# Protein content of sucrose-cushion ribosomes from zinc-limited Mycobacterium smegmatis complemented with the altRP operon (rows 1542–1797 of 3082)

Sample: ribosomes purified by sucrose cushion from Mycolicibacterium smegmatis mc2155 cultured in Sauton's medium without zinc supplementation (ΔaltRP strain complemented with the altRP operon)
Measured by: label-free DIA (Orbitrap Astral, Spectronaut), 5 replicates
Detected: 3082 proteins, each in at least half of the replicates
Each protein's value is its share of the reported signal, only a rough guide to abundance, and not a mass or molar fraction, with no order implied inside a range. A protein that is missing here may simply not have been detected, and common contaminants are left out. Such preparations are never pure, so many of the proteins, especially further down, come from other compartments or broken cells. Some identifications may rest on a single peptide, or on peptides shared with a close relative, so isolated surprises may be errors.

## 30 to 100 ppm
Chorismate synthase (aroC); Shikimate kinase (aroK); 8-amino-7-oxononanoate synthase (bioF); Magnesium transport protein CorA (corA); Succinyl-diaminopimelate desuccinylase (dapE); Probable hercynylcysteine sulfoxide lyase (egtE); HTH-type transcriptional activator FasR (fasR); Fluoride-specific ion channel FluC (fluC); 1,4-alpha-glucan branching enzyme GlgB (glgB); Isoleucine--tRNA ligase (ileS); 4-hydroxy-3-methylbut-2-enyl diphosphate reductase (ispH); 3-isopropylmalate dehydratase small subunit (leuD); Lysylphosphatidylglycerol biosynthesis bifunctional protein LysX (lysX); 4-alpha-glucanotransferase (malQ).
Nucleoside triphosphate pyrophosphohydrolase (mazG); O-succinylhomoserine sulfhydrylase (metZ); Pre-mycofactocin glycosyltransferase (mftF); Ferric enterobactin transport ATP-binding protein FepC (MSMEG_0015); Low molecular weight protein antigen 6 PH domain-containing protein (MSMEG_0025); IS1549, transposase (MSMEG_0074); Transcriptional regulator, LysR family protein (MSMEG_0104); Taurine import ATP-binding protein TauB (MSMEG_0116); IS1096, tnpR protein (MSMEG_0203); TIGR04338 family metallohydrolase (MSMEG_0223); Condensation domain protein (MSMEG_0409); Transferase (MSMEG_0422); Transcriptional regulator, GntR family protein (MSMEG_0480); Transcriptional regulator (MSMEG_0544).
Chromosome replication initiation inhibitor protein (MSMEG_0548); Probable sugar ABC transporter, substrate-binding protein, putative (MSMEG_0553); Acyl-CoA synthase (MSMEG_0599); Alpha/beta hydrolase (MSMEG_0605); S-adenosyl-L-methionine-dependent methyltransferase (MSMEG_0607); Putative S-adenosyl-L-methionine-dependent methyltransferase MSMEG_0614/MSMEI_0598 (MSMEG_0614); Transcriptional regulator, MerR family protein (MSMEG_0713); Transcriptional regulator, TetR family protein (MSMEG_0859); Bacterial membrane flanked domain family protein (MSMEG_0864); Bacterial regulatory protein, GntR family protein (MSMEG_0895); Peptidase (MSMEG_0967); Integral membrane transporter (MSMEG_1023); Ribonucleoside-diphosphate reductase subunit beta (MSMEG_1033); Integral membrane protein (MSMEG_1199).
DUF4007 domain-containing protein (MSMEG_1243); DUF3320 domain-containing protein (MSMEG_1247); Tellurite resistance protein (MSMEG_1260); Tetratricopeptide repeat family protein (MSMEG_1285); HTH cro/C1-type domain-containing protein (MSMEG_1289); Secreted protein (MSMEG_1332); Alcohol dehydrogenase, class IV (MSMEG_1392); Transcriptional regulator, TetR family protein (MSMEG_1430); Oxidoreductase (MSMEG_1511); Nitroreductase family protein (MSMEG_1635); ChaB protein (MSMEG_1802); MobA-like NTP transferase domain-containing protein (MSMEG_1806); biotin--[biotin carboxyl-carrier protein] ligase (MSMEG_1822); Tetratricopeptide repeat protein, putative (MSMEG_1855).
DNA-binding HTH domain containing protein, putative (MSMEG_1901); Uncharacterized protein (MSMEG_1929); Peptidase metallopeptidase domain-containing protein (MSMEG_1936); DNA 3'-5' helicase (MSMEG_1943); D-malate dehydrogenase (decarboxylating) (MSMEG_1986); Acyl-CoA dehydrogenase, C-domain protein (MSMEG_2077); Sensory box/response regulator (MSMEG_2196); Sugar transporter family protein (MSMEG_2380); Hemerythrin HHE cation binding region (MSMEG_2415); Acyl-CoA thioesterase (MSMEG_2470); AsnC-family protein transcriptional regulator (MSMEG_2472); Hydrolase, alpha/beta fold family protein, putative (MSMEG_2517); Phosphotransferase enzyme family protein (MSMEG_2554); Gnat-family protein acetyltransferase (MSMEG_2593).
Pyridine nucleotide-disulphide oxidoreductase family protein (MSMEG_2611); TPR repeat-containing protein (MSMEG_2665); Antibiotic biosynthesis monooxygenase domain protein (MSMEG_2688); Inositol-1-monophosphatase (MSMEG_2762); Trk system potassium uptake protein TrkA (MSMEG_2769); Acetyltransferase, GNAT family protein (MSMEG_2789); Pyridoxamine 5'-phosphate oxidase family protein (MSMEG_2791); PIN like domain-containing protein (MSMEG_2826); Integral membrane protein (MSMEG_3015); Uncharacterized protein (MSMEG_3017); NovD (MSMEG_3024); Monooxygenase (MSMEG_3039); Nucleoside-diphosphate sugar epimerase (MSMEG_3083); ABC transporter, ATPase subunit (MSMEG_3108).
Probable alpha-(1->6)-mannopyranosyltransferase MSMEG_3120/MSMEI_3041 (MSMEG_3120); Transcriptional regulator (MSMEG_3264); Sugar ABC transporter ATP-binding protein (MSMEG_3269); Regulatory protein, TetR (MSMEG_3363); Transcriptional regulator, TetR family protein (MSMEG_3406); Epoxide hydrolase (MSMEG_3407); NAD-dependent epimerase/dehydratase (MSMEG_3470); Glycosyltransferase RgtA/B/C/D-like domain-containing protein (MSMEG_3546); Drug transporter (MSMEG_3563); Acetyl-CoA acetyltransferase (MSMEG_3608); Transcriptional regulator, MerR family protein (MSMEG_3646); ABC transporter, permease/ATP-binding protein (MSMEG_3656); TPR-repeat-containing protein (MSMEG_3754); Proline dipeptidase (MSMEG_3881).
Uncharacterized protein (MSMEG_3918); Luciferase-like domain-containing protein (MSMEG_3977); Transcriptional regulator, LysR family protein (MSMEG_4025); Glutamyl-tRNA(Gln) amidotransferase subunit A (MSMEG_4062); Dibenzothiophene monooxygenase (MSMEG_4084); Adenosine kinase (MSMEG_4270); Transcription regulator AmtR (MSMEG_4300); Adenylate cyclase, putative (MSMEG_4302); Regulatory protein (MSMEG_4304); Regulator of polyketide synthase expression (MSMEG_4324); Phosphonoacetaldehyde hydrolase (MSMEG_4401); ATPase associated with various cellular activities (MSMEG_4583); Acyl-CoA dehydrogenase (MSMEG_4593); Salicylate hydroxylase (MSMEG_4641).
Carbohydrate kinase, PfkB, putative (MSMEG_4647); Sugar ABC transporter ATP-binding protein (MSMEG_4656); HNH endonuclease family protein (MSMEG_4694); ABC-type transporter, permease components (MSMEG_4702); ATP synthase I (MSMEG_4943); Luciferase-like domain-containing protein (MSMEG_4967); Oligopeptide transport system permease protein AppB (MSMEG_4995); Deazaflavin-dependent nitroreductase family protein (MSMEG_5030); ATPase (MSMEG_5044); Cytokinin riboside 5'-monophosphate phosphoribohydrolase (MSMEG_5087); Sensor histidine kinase (MSMEG_5158); DUF5302 domain-containing protein (MSMEG_5169); HicB family protein (MSMEG_5186); Esterase/lipase/thioesterase (MSMEG_5220).
Universal stress protein family protein (MSMEG_5245); Conserved exported protein (MSMEG_5272); Probable enoyl-CoA hydratase (MSMEG_5277); Glutamine ABC transporter, permease/substrate-binding protein (MSMEG_5318); Pyridine nucleotide-disulfide oxidoreductase domain-containing protein 2 (MSMEG_5400); Alkylated DNA repair protein (MSMEG_5451); Membrane protein (MSMEG_5644); Transporter, major facilitator family protein (MSMEG_5693); LysR-family protein transcriptional regulator (MSMEG_5712); Cyclase/dehydrase (MSMEG_5736); HTH tetR-type domain-containing protein (MSMEG_5768); Peroxynitrite isomerase 2 (MSMEG_5792); Virulence factor Mce family protein (MSMEG_5898); beta-lactamase (MSMEG_6087).
Magnesium or manganese-dependent protein phosphatase (MSMEG_6131); Transmembrane protein (MSMEG_6143); Uncharacterized protein (MSMEG_6158); Hydrolase, alpha/beta fold family protein (MSMEG_6184); Integral membrane protein (MSMEG_6221); Transcriptional regulator, PadR family protein (MSMEG_6227); DNA-binding protein (MSMEG_6290); Phosphoesterase (MSMEG_6343); GntR-family protein regulator (MSMEG_6371); Abortive infection protein (MSMEG_6420); Sulfate permease (MSMEG_6453); 3-methyladenine DNA glycosylase (MSMEG_6468); Transmembrane protein (MSMEG_6500); 5,10-methylenetetrahydrofolate reductase (MSMEG_6596).
Transcriptional regulator, GntR family protein, putative (MSMEG_6639); Nitrilotriacetate monooxygenase component A (MSMEG_6641); N5,N10-methylenetetrahydromethanopterin reductase-related protein (MSMEG_6703); DUF5318 domain-containing protein (MSMEG_6901); Peptide methionine sulfoxide reductase MsrA (msrA); DNA-(apurinic or apyrimidinic site) lyase Nei2 (nei2); Oligoribonuclease (orn); 2-dehydropantoate 2-reductase (panE); Gamma-glutamyl phosphate reductase (proA); Phosphate transport system permease protein PstA (pstA); Selenide, water dikinase (selD); ECF RNA polymerase sigma factor SigE (sigE); NAD-dependent protein deacylase Sir2 (sir2); tRNA N6-adenosine threonylcarbamoyltransferase (tsaD).

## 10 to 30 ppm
Aspartate-semialdehyde dehydrogenase (asd); Bifunctional F420 biosynthesis protein FbiB (fbiB); Glycine cleavage system H protein (gcvH); Galactofuranosyltransferase GlfT1 (glfT1); Alpha-1,4-glucan:maltose-1-phosphate maltosyltransferase (glgE); Mycolic acid-containing lipids exporter MmpL11 (mmpL11); Anthranilate synthase component 2 (MSMEG_0029); Pirin domain protein (MSMEG_0049); Probable conserved transmembrane protein (MSMEG_0068); Putative S-adenosyl-L-methionine-dependent methyltransferase MSMEG_0095/MSMEI_0092 (MSMEG_0095); Methyltransferase (MSMEG_0098); Uncharacterized protein (MSMEG_0254); Diacylglycerol O-acyltransferase (MSMEG_0290); Carbohydrate kinase (MSMEG_0504); ISMsm5, transposase (MSMEG_0547); Conserved domain protein (MSMEG_0559); Hydrolase (MSMEG_0806); Multiple resistance and pH regulation protein F (MSMEG_0844); Aldehyde dehydrogenase (MSMEG_0889); Two-component system response regulator (MSMEG_0983); Sugar transporter family protein (MSMEG_0985); 3-oxoacyl-[acyl-carrier-protein] reductase MabA (MSMEG_1157); Biotinylated protein TB7.3 homolog (MSMEG_1917); Hydrolase, alpha/beta fold family protein (MSMEG_1998); Hydrolase, alpha/beta fold family protein (MSMEG_2036); YceI like family protein (MSMEG_2065).
ATP dependent DNA ligase (MSMEG_2105); Secreted chorismate mutase (MSMEG_2111); Acyl-CoA dehydrogenase (MSMEG_2205); Cysteine desulfurase (MSMEG_2357); Uncharacterized protein (MSMEG_2396); MarR-family protein transcriptional regulator (MSMEG_2405); [NADP+] succinate-semialdehyde dehydrogenase (MSMEG_2488); DUF2277 domain-containing protein (MSMEG_2642); Permease membrane component (MSMEG_2925); Metallo-beta-lactamase family protein (MSMEG_2975); Transcriptional regulator family protein (MSMEG_3013); methylmalonyl-CoA mutase (MSMEG_3159); SN-glycerol-3-phosphate ABC transporter, ATP-binding protein (MSMEG_3270); Hydrolase, alpha/beta fold family protein (MSMEG_3287); Transcriptional regulator, GntR family protein (MSMEG_3345); Urease accessory protein UreD (MSMEG_3622); Ferric cations import ATP-binding protein FbpC (MSMEG_3633); PASTA domain-containing protein (MSMEG_3680); CHAT domain-containing protein (MSMEG_3801); Aliphatic nitrilase (MSMEG_4138); Transcriptional repressor, TetR family protein, putative (MSMEG_4142); non-specific serine/threonine protein kinase (MSMEG_4243); Peptidase (MSMEG_4255); Phosphoglycerate mutase (MSMEG_4305); protein-tyrosine-phosphatase (MSMEG_4309); Bacterial extracellular solute-binding protein UspC (MSMEG_4468).
Transglutaminase-like domain-containing protein (MSMEG_4567); Acyl-CoA dehydrogenase (MSMEG_4845); DUF3817 domain-containing protein (MSMEG_4919); Oxidoreductase, FAD-binding (MSMEG_5037); proline dehydrogenase (MSMEG_5117); 2,4-dienoyl-coA reductase (MSMEG_5124); Putative pterin-4-alpha-carbinolamine dehydratase (MSMEG_5150); GAF family protein (MSMEG_5241); TetR-family protein transcriptional regulator (MSMEG_5307); Dehydrogenase DhgA (MSMEG_5402); Propionate--CoA ligase (MSMEG_5404); Transcriptional regulator, ArsR family protein (MSMEG_5405); Sugar ABC transporter permease protein (MSMEG_5572); Putative glutamate--cysteine ligase 2-3 (MSMEG_5590); DUF2530 domain-containing protein (MSMEG_5689); Cupin domain protein (MSMEG_5707); Translation initiation inhibitor (MSMEG_6191); Transcriptional regulator (MSMEG_6265); Cytochrome P450 107B1 (MSMEG_6312); Phosphotransferase enzyme family protein (MSMEG_6337); Acyltransferase family protein (MSMEG_6409); Peptidase C39-like domain-containing protein (MSMEG_6497); Acyl-CoA dehydrogenase domain protein (MSMEG_6511); Dehydrogenase (MSMEG_6557); Oxidoreductase (MSMEG_6602); Uncharacterized protein (MSMEG_6620).
Uncharacterized protein MSMEG_6630 (MSMEG_6630); Branched-chain amino acid transport system ATP-binding protein (MSMEG_6877); Hydrophobic amino acid ABC transporter, putative (MSMEG_6880); 8-oxo-(d)GTP phosphatase (mutT1); Mycosin-1 (mycP1); Phosphatidylinositol mannoside acyltransferase (patA); CDP-diacylglycerol--glycerol-3-phosphate 3-phosphatidyltransferase (pgsA); Formyltetrahydrofolate deformylase (purU); Ribosomal RNA small subunit methyltransferase G (rsmG); tRNA-specific adenosine deaminase (tadA).